**Homo sapiens PPP1R26 (Protein phosphatase 1 regulatory subunit 26) [Q5T8A7]**

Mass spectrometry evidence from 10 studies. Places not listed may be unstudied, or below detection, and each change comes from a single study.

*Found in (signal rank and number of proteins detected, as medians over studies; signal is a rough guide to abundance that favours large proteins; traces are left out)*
* HT-1080 cells: #3500 of 8900 (1 study)
* HFFF-TERT fibroblasts (Homo sapiens with Human betaherpesvirus 5): #3700 of 7800 (1 study)
* SW620 cells: #4000 of 6800 (1 study)
* KM12C cells: #4200 of 6800 (1 study)
* cancer cell lines: #4500 of 7300 (1 study)
* KM12SM cells: #4400 of 6700 (1 study)
* SW480 cells: #4900 of 6900 (1 study)
* KYSE-270 cells: #5300 of 8300 (1 study)

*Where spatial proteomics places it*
* nucleus: NCI-H1568 cells, NCI-H727 cells

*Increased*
* Torin plus ATR inhibitor vs Torin alone — cultured human cells (FamC set) — 1.4x (n=4)
* doxycycline-induced SPG7 E409Q vs uninduced (DMSO) — human HEK cells with inducible His-tagged SPG7 — 1.6x (n=5)

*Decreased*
* induced hepatocytes vs iPSCs, both control — induced hepatocytes differentiated from human iPSCs in culture vs human induced pluripotent stem cells — 2.3x (n=5)

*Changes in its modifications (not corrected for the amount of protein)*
* S1161 phosphorylation (Q5T8A7): 10% serum (10 min) vs untreated — human BT-474 cells — 7.2x higher (n=4)
* S1161 phosphorylation (Q5T8A7): 10% serum (10 min) vs untreated — human DLD-1 cells — 42x higher (n=4)